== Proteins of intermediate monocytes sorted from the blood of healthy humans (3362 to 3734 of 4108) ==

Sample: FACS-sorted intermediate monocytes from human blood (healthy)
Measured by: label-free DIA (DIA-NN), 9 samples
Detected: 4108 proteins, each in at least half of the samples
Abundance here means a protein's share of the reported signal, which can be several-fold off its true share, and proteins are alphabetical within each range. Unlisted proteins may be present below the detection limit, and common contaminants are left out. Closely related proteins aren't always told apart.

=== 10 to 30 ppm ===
symbol,protein_id,name
BCKDHA,P12694,"2-oxoisovalerate dehydrogenase subunit alpha, mitochondrial"
DNPH1,O43598,5-hydroxymethyl-dUMP N-hydrolase
DYNLL2,Q96FJ2,"Dynein light chain 2, cytoplasmic"
FMOD,Q06828,Fibromodulin
GNL3,Q9BVP2,Guanine nucleotide-binding protein-like 3
ITPR2,Q14571,"Inositol 1,4,5-trisphosphate-gated calcium channel ITPR2"
LANCL2,Q9NS86,LanC-like protein 2
MAP4K1,Q92918,Mitogen-activated protein kinase kinase kinase kinase 1
NRF1,Q16656,Nuclear respiratory factor 1
PTER,Q96BW5,N-acetyltaurine hydrolase
PURB,Q96QR8,Transcriptional regulator protein Pur-beta
STK38L,Q9Y2H1,Serine/threonine-protein kinase 38-like
WDR43,Q15061,WD repeat-containing protein 43

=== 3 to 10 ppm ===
gene_name,protein_id,description
AARS2,Q5JTZ9,"Alanine--tRNA ligase, mitochondrial"
AASDHPPT,Q9NRN7,L-aminoadipate-semialdehyde dehydrogenase-phosphopantetheinyl transferase
ABCB10,Q9NRK6,"ATP-binding cassette sub-family B member 10, mitochondrial"
ABHD6,Q9BV23,Monoacylglycerol lipase ABHD6
ACOT8,O14734,Acyl-coenzyme A thioesterase 8
ACP2,P11117,Lysosomal acid phosphatase
ADCY7,P51828,Adenylate cyclase type 7
ADPRH,P54922,ADP-ribosylhydrolase ARH1
ALG1,Q9BT22,Chitobiosyldiphosphodolichol beta-mannosyltransferase
ALG3,Q92685,"Dol-P-Man:Man(5)GlcNAc(2)-PP-Dol alpha-1,3-mannosyltransferase"
ANAPC1,Q9H1A4,Anaphase-promoting complex subunit 1
ANKHD1,Q8IWZ3,Ankyrin repeat and KH domain-containing protein 1
ANO10,Q9NW15,Anoctamin-10
APOA4,P06727,Apolipoprotein A-IV
ARB2A,Q8WUF8,Cotranscriptional regulator ARB2A
ARFIP1,P53367,Arfaptin-1
ARID3A,Q99856,AT-rich interactive domain-containing protein 3A
ARID4B,Q4LE39,AT-rich interactive domain-containing protein 4B
ARL2,P36404,ADP-ribosylation factor-like protein 2
ARL3,P36405,ADP-ribosylation factor-like protein 3
ARMC8,Q8IUR7,Armadillo repeat-containing protein 8
ARPC5L,Q9BPX5,Actin-related protein 2/3 complex subunit 5-like protein
ARPIN,Q7Z6K5,Arpin
ARSB,P15848,Arylsulfatase B
ATP6AP1,Q15904,V-type proton ATPase subunit S1
ATP6V0A2,Q9Y487,V-type proton ATPase 116 kDa subunit a 2
ATP8A1,Q9Y2Q0,Phospholipid-transporting ATPase IA
BAG1,Q99933,BAG family molecular chaperone regulator 1
BAG6,P46379,Large proline-rich protein BAG6
BICD2,Q8TD16,Protein bicaudal D homolog 2
BIRC6,Q9NR09,Dual E2 ubiquitin-conjugating enzyme/E3 ubiquitin-protein ligase BIRC6
BMP1,P13497,Bone morphogenetic protein 1
BMP2K,Q9NSY1,BMP-2-inducible protein kinase
BNIP1,Q12981,Vesicle transport protein SEC20
BRAP,Q7Z569,BRCA1-associated protein
BRD9,Q9H8M2,Bromodomain-containing protein 9
BTAF1,O14981,TATA-binding protein-associated factor 172
C11orf54,Q9H0W9,Ester hydrolase C11orf54
C1orf174,Q8IYL3,UPF0688 protein C1orf174
C5,P01031,Complement C5
C8B,P07358,Complement component C8 beta chain
C8orf82,Q6P1X6,UPF0598 protein C8orf82
CALU,O43852,Calumenin
CAMK1,Q14012,Calcium/calmodulin-dependent protein kinase type 1
CAMK1D,Q8IU85,Calcium/calmodulin-dependent protein kinase type 1D
CASP7,P55210,Caspase-7
CCNY,Q8ND76,Cyclin-Y
CCS,O14618,Copper chaperone for superoxide dismutase
CD151,P48509,CD151 antigen
CD4,P01730,T-cell surface glycoprotein CD4
CDC16,Q13042,Cell division cycle protein 16 homolog
CDC42BPB,Q9Y5S2,Serine/threonine-protein kinase MRCK beta
CDK5RAP3,Q96JB5,CDK5 regulatory subunit-associated protein 3
CDK7,P50613,Cyclin-dependent kinase 7
CENPB,P07199,Major centromere autoantigen B
CHCHD1,Q96BP2,Small ribosomal subunit protein mS37
CHCHD2,Q9Y6H1,Coiled-coil-helix-coiled-coil-helix domain-containing protein 2
CHD1,O14646,Chromodomain-helicase-DNA-binding protein 1
CHD1L,Q86WJ1,Chromodomain-helicase-DNA-binding protein 1-like
CISD3,P0C7P0,"CDGSH iron-sulfur domain-containing protein 3, mitochondrial"
CLASP1,Q7Z460,CLIP-associating protein 1
CLEC16A,Q2KHT3,Protein CLEC16A
CLIC2,O15247,Chloride intracellular channel protein 2
CLIC4,Q9Y696,Chloride intracellular channel protein 4
CLN5,O75503,Bis(monoacylglycero)phosphate synthase CLN5
CLPP,Q16740,"ATP-dependent Clp protease proteolytic subunit, mitochondrial"
CLU,P10909,Clusterin
CLYBL,Q8N0X4,"Citramalyl-CoA lyase, mitochondrial"
CMPK1,P30085,UMP-CMP kinase
CMTM3,Q96MX0,CKLF-like MARVEL transmembrane domain-containing protein 3
CNOT10,Q9H9A5,CCR4-NOT transcription complex subunit 10
COMMD4,Q9H0A8,COMM domain-containing protein 4
COMMD5,Q9GZQ3,COMM domain-containing protein 5
COPS5,Q92905,COP9 signalosome complex subunit 5
COQ5,Q5HYK3,"2-methoxy-6-polyprenyl-1,4-benzoquinol methylase, mitochondrial"
COX20,Q5RI15,"Cytochrome c oxidase assembly protein COX20, mitochondrial"
COX7A2L,O14548,"Cytochrome c oxidase subunit 7A2-like, mitochondrial"
CPNE2,Q96FN4,Copine-2
CREBBP,Q92793,CREB-binding protein
CRK,P46108,Adapter molecule crk
CRYZL1,O95825,Quinone oxidoreductase-like protein 1
CSNK1G2,P78368,Casein kinase I isoform gamma-2
CUX1,P39880,Homeobox protein cut-like 1
CYP20A1,Q6UW02,Cytochrome P450 20A1
DAP3,P51398,Small ribosomal subunit protein mS29
DAPP1,Q9UN19,Dual adapter for phosphotyrosine and 3-phosphotyrosine and 3-phosphoinositide
DCTN3,O75935,Dynactin subunit 3
DDX41,Q9UJV9,Probable ATP-dependent RNA helicase DDX41
DDX47,Q9H0S4,Probable ATP-dependent RNA helicase DDX47
DEGS1,O15121,Sphingolipid delta(4)-desaturase DES1
DGKZ,Q13574,Diacylglycerol kinase zeta
DHODH,Q02127,"Dihydroorotate dehydrogenase (quinone), mitochondrial"
DHX29,Q7Z478,ATP-dependent RNA helicase DHX29
DHX57,Q6P158,Putative ATP-dependent RNA helicase DHX57
DIABLO,Q9NR28,Diablo IAP-binding mitochondrial protein
DICER1,Q9UPY3,Endoribonuclease Dicer
DIMT1,Q9UNQ2,Dimethyladenosine transferase
DNAJC10,Q8IXB1,DnaJ homolog subfamily C member 10
DNASE1L1,P49184,Deoxyribonuclease-1-like 1
DNTTIP1,Q9H147,Deoxynucleotidyltransferase terminal-interacting protein 1
DOP1B,Q9Y3R5,Protein DOP1B
DYNLRB2/DYNLRB1,Q8TF09,Dynein light chain roadblock-type 2
DYNLT1,P63172,Dynein light chain Tctex-type 1
EED,O75530,Polycomb protein EED
EEF1E1,O43324,Eukaryotic translation elongation factor 1 epsilon-1
ELOB,Q15370,Elongin-B
EPS15,P42566,Epidermal growth factor receptor substrate 15
EPS8,Q12929,Epidermal growth factor receptor kinase substrate 8
ERCC2,P18074,General transcription and DNA repair factor IIH helicase subunit XPD
ERI1,Q8IV48,3'-5' exoribonuclease 1
EXOSC1,Q9Y3B2,Exosome complex component CSL4
EXOSC8,Q96B26,Exosome complex component RRP43
FAHD1,Q6P587,"Oxaloacetate tautomerase FAHD1, mitochondrial"
FAM98A,Q8NCA5,Protein FAM98A
FBXW11,Q9UKB1,F-box/WD repeat-containing protein 11
FCF1,Q9Y324,rRNA-processing protein FCF1 homolog
FCHO1,O14526,F-BAR domain only protein 1
FMNL2,Q96PY5,Formin-like protein 2
FNBP4,Q8N3X1,Formin-binding protein 4
FPGT,O14772,Fucose-1-phosphate guanylyltransferase
FXR2,P51116,RNA-binding protein FXR2
FYTTD1,Q96QD9,UAP56-interacting factor
GABPA,Q06546,GA-binding protein alpha chain
GATAD2A,Q86YP4,Transcriptional repressor p66-alpha
GCLM,P48507,Glutamate--cysteine ligase regulatory subunit
GEMIN5,Q8TEQ6,Gem-associated protein 5
GGACT,Q9BVM4,Gamma-glutamylaminecyclotransferase
GIGYF2,Q6Y7W6,GRB10-interacting GYF protein 2
GLA,P06280,Alpha-galactosidase A
GNAZ,P19086,Guanine nucleotide-binding protein G(z) subunit alpha
GOLGA2,Q08379,Golgin subfamily A member 2
GOSR2,O14653,Golgi SNAP receptor complex member 2
GRAMD4,Q6IC98,GRAM domain-containing protein 4
GRPEL1,Q9HAV7,"GrpE protein homolog 1, mitochondrial"
GRWD1,Q9BQ67,Glutamate-rich WD repeat-containing protein 1
GSTZ1,O43708,Maleylacetoacetate isomerase
HDHD2,Q9H0R4,Haloacid dehalogenase-like hydrolase domain-containing protein 2
HGFAC,Q04756,Hepatocyte growth factor activator serine protease
HMGN3,Q15651,High mobility group nucleosome-binding domain-containing protein 3
HPCAL1,P37235,Hippocalcin-like protein 1
HPF1,Q9NWY4,Histone PARylation factor 1
HSDL1,Q3SXM5,Inactive hydroxysteroid dehydrogenase-like protein 1
IAH1,Q2TAA2,Isoamyl acetate-hydrolyzing esterase 1 homolog
IGFBP5,P24593,Insulin-like growth factor-binding protein 5
IMPACT,Q9P2X3,Protein IMPACT
INPP5K,Q9BT40,Inositol polyphosphate 5-phosphatase K
INTS1,Q8N201,Integrator complex subunit 1
INTS10,Q9NVR2,Integrator complex subunit 10
INTS13,Q9NVM9,Integrator complex subunit 13
INTS9,Q9NV88,Integrator complex subunit 9
IQSEC1,Q6DN90,IQ motif and SEC7 domain-containing protein 1
KAT7,O95251,Histone acetyltransferase KAT7
KDM2A,Q9Y2K7,Lysine-specific demethylase 2A
KGD4,P82909,Alpha-ketoglutarate dehydrogenase component 4
KIN,O60870,DNA/RNA-binding protein KIN17
LACTB2,Q53H82,Endoribonuclease LACTB2
LCMT1,Q9UIC8,Leucine carboxyl methyltransferase 1
LEMD3,Q9Y2U8,Inner nuclear membrane protein Man1
LENG8,Q96PV6,Leukocyte receptor cluster member 8
LGMN,Q99538,Legumain
LILRA6,Q6PI73,Leukocyte immunoglobulin-like receptor subfamily A member 6
LLPH,Q9BRT6,Protein LLP homolog
LPGAT1,Q92604,Acyl-CoA:lysophosphatidylglycerol acyltransferase 1
LSM12,Q3MHD2,Protein LSM12
LSM2,Q9Y333,U6 snRNA-associated Sm-like protein LSm2
LSM7,Q9UK45,U6 snRNA-associated Sm-like protein LSm7
LTB4R,Q15722,Leukotriene B4 receptor 1
LTBP1,Q14766,Latent-transforming growth factor beta-binding protein 1
LTN1,O94822,E3 ubiquitin-protein ligase listerin
LYPLA2,O95372,Acyl-protein thioesterase 2
MANBA,O00462,Beta-mannosidase
MAP3K11,Q16584,Mitogen-activated protein kinase kinase kinase 11
MARK3,P27448,MAP/microtubule affinity-regulating kinase 3
MAZ/VEZF1,P56270,Myc-associated zinc finger protein
MCM3,P25205,DNA replication licensing factor MCM3
MCMBP,Q9BTE3,Mini-chromosome maintenance complex-binding protein
MCTP2,Q6DN12,Multiple C2 and transmembrane domain-containing protein 2
MEAF6,Q9HAF1,Chromatin modification-related protein MEAF6
MED1,Q15648,Mediator of RNA polymerase II transcription subunit 1
METTL3,Q86U44,N(6)-adenosine-methyltransferase catalytic subunit METTL3
MGLL,Q99685,Monoglyceride lipase
MICU2,Q8IYU8,"Calcium uptake protein 2, mitochondrial"
MIOS,Q9NXC5,GATOR2 complex protein MIOS
MLLT1,Q03111,Protein ENL
MMP9,P14780,Matrix metalloproteinase-9
MON1B,Q7L1V2,Vacuolar fusion protein MON1 homolog B
MOV10,Q9HCE1,Helicase MOV-10
MRPL13,Q9BYD1,Large ribosomal subunit protein uL13m
MRPL20,Q9BYC9,Large ribosomal subunit protein bL20m
MRPL38,Q96DV4,Large ribosomal subunit protein mL38
MRPS11,P82912,Small ribosomal subunit protein uS11m
MRPS18A,Q9NVS2,Large ribosomal subunit protein mL66
MRPS28,Q9Y2Q9,Small ribosomal subunit protein bS1m
MRPS9,P82933,Small ribosomal subunit protein uS9m
MSH3,P20585,DNA mismatch repair protein Msh3
MTM1,Q13496,Myotubularin
MTMR6,Q9Y217,"Phosphatidylinositol-3,5-bisphosphate 3-phosphatase MTMR6"
MYO1C,O00159,Unconventional myosin-Ic
MYO1E,Q12965,Unconventional myosin-Ie
NAA10,P41227,N-alpha-acetyltransferase 10
NBAS,A2RRP1,NBAS subunit of NRZ tethering complex
NDUFS6,O75380,"NADH dehydrogenase [ubiquinone] iron-sulfur protein 6, mitochondrial"
NDUFS8,O00217,"NADH dehydrogenase [ubiquinone] iron-sulfur protein 8, mitochondrial"
NFATC1,O95644,"Nuclear factor of activated T-cells, cytoplasmic 1"
NHLRC2,Q8NBF2,NHL repeat-containing protein 2
NKAP,Q8N5F7,NF-kappa-B-activating protein
NOL7,Q9UMY1,U3 small nucleolar RNA-associated protein NOL7
NR2C2,P49116,Nuclear receptor subfamily 2 group C member 2
NSUN5,Q96P11,28S rRNA (cytosine-C(5))-methyltransferase
NTMT1,Q9BV86,N-terminal Xaa-Pro-Lys N-methyltransferase 1
NTPCR,Q9BSD7,Cancer-related nucleoside-triphosphatase
NUFIP2,Q7Z417,FMR1-interacting protein NUFIP2
NUP58,Q9BVL2,Nucleoporin p58/p45
OTUD4,Q01804,OTU domain-containing protein 4
PARP10,Q53GL7,Protein mono-ADP-ribosyltransferase PARP10
PARP12,Q9H0J9,Protein mono-ADP-ribosyltransferase PARP12
PBDC1,Q9BVG4,Protein PBDC1
PBXIP1,Q96AQ6,Pre-B-cell leukemia transcription factor-interacting protein 1
PCF11,O94913,Pre-mRNA cleavage complex 2 protein Pcf11
PCYT2,Q99447,Ethanolamine-phosphate cytidylyltransferase
PDCD6,O75340,Programmed cell death protein 6
PDP1,Q9P0J1,"[Pyruvate dehydrogenase [acetyl-transferring]]-phosphatase 1, mitochondrial"
PDPK1,O15530,3-phosphoinositide-dependent protein kinase 1
PEA15,Q15121,Astrocytic phosphoprotein PEA-15
PELO,Q9BRX2,Protein pelota homolog
PELP1,Q8IZL8,"Proline-, glutamic acid- and leucine-rich protein 1"
PFDN6,O15212,Prefoldin subunit 6
PHF6,Q8IWS0,PHD finger protein 6
PHIP,Q8WWQ0,PH-interacting protein
PHPT1,Q9NRX4,14 kDa phosphohistidine phosphatase
PHRF1,Q9P1Y6,PHD and RING finger domain-containing protein 1
PIGU,Q9H490,GPI-anchor transamidase component PIGU
PITPNM1,O00562,Membrane-associated phosphatidylinositol transfer protein 1
PLEKHO1,Q53GL0,Pleckstrin homology domain-containing family O member 1
PLXDC2,Q6UX71,Plexin domain-containing protein 2
POGLUT3,Q7Z4H8,Protein O-glucosyltransferase 3
POLDIP2,Q9Y2S7,Polymerase delta-interacting protein 2
POLR1C,O15160,DNA-directed RNA polymerases I and III subunit RPAC1
POP7,O75817,Ribonuclease P protein subunit p20
PPAT,Q06203,Amidophosphoribosyltransferase
PPM1L,Q5SGD2,Protein phosphatase 1L
PPP4R1,Q8TF05,Serine/threonine-protein phosphatase 4 regulatory subunit 1
PPP6R1,Q9UPN7,Serine/threonine-protein phosphatase 6 regulatory subunit 1
PRG2,P13727,Bone marrow proteoglycan
PRKD2,Q9BZL6,Serine/threonine-protein kinase D2
PRKRA,O75569,Interferon-inducible double-stranded RNA-dependent protein kinase activator A
PRNP,P04156,Major prion protein
PSMB5,P28074,Proteasome subunit beta type-5
PTEN,P60484,"Phosphatidylinositol 3,4,5-trisphosphate 3-phosphatase and dual-specificity protein phosphatase PTEN"
PTP4A2/PTP4A1,Q12974,Protein tyrosine phosphatase type IVA 2
PUDP,Q08623,Pseudouridine-5'-phosphatase
PWP1,Q13610,Periodic tryptophan protein 1 homolog
PXN,P49023,Paxillin
Q6ZSR9,Q6ZSR9,Uncharacterized protein FLJ45252
RAB29,O14966,Ras-related protein Rab-7L1
RAB37,Q96AX2,Ras-related protein Rab-37
RAB6D,Q53S08,Ras-related protein Rab-6D
RAP1GDS1,P52306,Rap1 GTPase-GDP dissociation stimulator 1
RBBP9,O75884,Serine hydrolase RBBP9
RBM12B,Q8IXT5,RNA-binding protein 12B
RBM15B,Q8NDT2,Putative RNA-binding protein 15B
RBM4,Q9BWF3,RNA-binding protein 4
RBM7,Q9Y580,RNA-binding protein 7
RBMX2,Q9Y388,"RNA-binding motif protein, X-linked 2"
RCN1,Q15293,Reticulocalbin-1
RFC2,P35250,Replication factor C subunit 2
RFX5,P48382,DNA-binding protein RFX5
RGN,Q15493,Regucalcin
RHOT1,Q8IXI2,Mitochondrial Rho GTPase 1
RHOT2,Q8IXI1,Mitochondrial Rho GTPase 2
RIT1,Q92963,GTP-binding protein Rit1
RNF7,Q9UBF6,RING-box protein 2
RPL39/RPL39P5,P62891,Large ribosomal subunit protein eL39
RPP38,P78345,Ribonuclease P protein subunit p38
RPRD2,Q5VT52,Regulation of nuclear pre-mRNA domain-containing protein 2
RRP1B,Q14684,Ribosomal RNA processing protein 1 homolog B
RRP8,O43159,Ribosomal RNA-processing protein 8
RUSF1,Q96GQ5,RUS family member 1
S1PR4,O95977,Sphingosine 1-phosphate receptor 4
SCAMP1,O15126,Secretory carrier-associated membrane protein 1
SCYL2,Q6P3W7,SCY1-like protein 2
SDCBP2,Q9H190,Syntenin-2
SEC16A,O15027,Protein transport protein Sec16A
SEC24D,O94855,Protein transport protein Sec24D
SEL1L,Q9UBV2,Protein sel-1 homolog 1
SELENOO,Q9BVL4,"Protein adenylyltransferase SelO, mitochondrial"
SEMA4A,Q9H3S1,Semaphorin-4A
SERINC1,Q9NRX5,Serine incorporator 1
SERPINA12,Q8IW75,Serpin A12
SETX,Q7Z333,Probable helicase senataxin
SFXN2,Q96NB2,Sideroflexin-2
SFXN5,Q8TD22,Sideroflexin-5
SGK3,Q96BR1,Serine/threonine-protein kinase Sgk3
SH3TC1,Q8TE82,SH3 domain and tetratricopeptide repeat-containing protein 1
SIAE,Q9HAT2,Sialate O-acetylesterase
SIGIRR,Q6IA17,Single Ig IL-1-related receptor
SIGLEC5,O15389,Sialic acid-binding Ig-like lectin 5
SIGLEC7,Q9Y286,Sialic acid-binding Ig-like lectin 7
SIGMAR1,Q99720,Sigma non-opioid intracellular receptor 1
SKIC2,Q15477,Superkiller complex protein 2
SLC31A1,O15431,High affinity copper uptake protein 1
SLC44A1,Q8WWI5,Choline transporter-like protein 1
SLPI,P03973,Antileukoproteinase
SLU7,O95391,Pre-mRNA-splicing factor SLU7
SNAP29,O95721,Synaptosomal-associated protein 29
SNRPC,P09234,U1 small nuclear ribonucleoprotein C
SNX30,Q5VWJ9,Sorting nexin-30
SOAT1,P35610,Sterol O-acyltransferase 1
SRCAP,Q6ZRS2,Helicase SRCAP
SRPK1,Q96SB4,SRSF protein kinase 1
STARD3,Q14849,StAR-related lipid transfer protein 3
STRN4,Q9NRL3,Striatin-4
SYNJ1,O43426,Synaptojanin-1
SYTL4,Q96C24,Synaptotagmin-like protein 4
TATDN1,Q6P1N9,Deoxyribonuclease TATDN1
TCF25,Q9BQ70,Ribosome quality control complex subunit TCF25
TDRD7,Q8NHU6,Tudor domain-containing protein 7
TEX10,Q9NXF1,Testis-expressed protein 10
TFIP11,Q9UBB9,Tuftelin-interacting protein 11
THEM6,Q8WUY1,Protein THEM6
THG1L,Q9NWX6,Probable tRNA(His) guanylyltransferase
TIA1,P31483,Cytotoxic granule associated RNA binding protein TIA1
TIAM1,Q13009,Rho guanine nucleotide exchange factor TIAM1
TIMM21,Q9BVV7,Mitochondrial import inner membrane translocase subunit Tim21
TIMM50,Q3ZCQ8,Mitochondrial import inner membrane translocase subunit TIM50
TK2,O00142,"Thymidine kinase 2, mitochondrial"
TMED1,Q13445,Transmembrane emp24 domain-containing protein 1
TMEM106B,Q9NUM4,Transmembrane protein 106B
TMEM230,Q96A57,Transmembrane protein 230
TMEM50A,O95807,Transmembrane protein 50A
TNFRSF8,P28908,Tumor necrosis factor receptor superfamily member 8
TRAF6,Q9Y4K3,TNF receptor-associated factor 6
TRAPPC1,Q9Y5R8,Trafficking protein particle complex subunit 1
TRAPPC13,A5PLN9,Trafficking protein particle complex subunit 13
TRAPPC6B,Q86SZ2,Trafficking protein particle complex subunit 6B
TRIO,O75962,Triple functional domain protein
TXLNA,P40222,Alpha-taxilin
UBE2L6,O14933,Ubiquitin/ISG15-conjugating enzyme E2 L6
UCHL3,P15374,Ubiquitin carboxyl-terminal hydrolase isozyme L3
UFC1,Q9Y3C8,Ubiquitin-fold modifier-conjugating enzyme 1
USE1,Q9NZ43,Vesicle transport protein USE1
USP48,Q86UV5,Ubiquitin carboxyl-terminal hydrolase 48
UTP18,Q9Y5J1,U3 small nucleolar RNA-associated protein 18 homolog
UTP4,Q969X6,U3 small nucleolar RNA-associated protein 4 homolog
VAMP5,O95183,Vesicle-associated membrane protein 5
VAV2,P52735,Guanine nucleotide exchange factor VAV2
VBP1,P61758,Prefoldin subunit 3
VPS53,Q5VIR6,Vacuolar protein sorting-associated protein 53 homolog
WDR12,Q9GZL7,Ribosome biogenesis protein WDR12
WDR26,Q9H7D7,WD repeat-containing protein 26
WDR36,Q8NI36,WD repeat-containing protein 36
YIPF3,Q9GZM5,Protein YIPF3
YIPF5,Q969M3,Protein YIPF5
ZAP70,P43403,Tyrosine-protein kinase ZAP-70
ZBTB7A,O95365,Zinc finger and BTB domain-containing protein 7A
ZC3HC1,Q86WB0,Zinc finger C3HC-type protein 1
ZFP91,Q96JP5,E3 ubiquitin-protein ligase ZFP91
ZFYVE16,Q7Z3T8,Zinc finger FYVE domain-containing protein 16
ZG16B,Q96DA0,Pancreatic adenocarcinoma up-regulated factor
ZNF330,Q9Y3S2,Zinc finger protein 330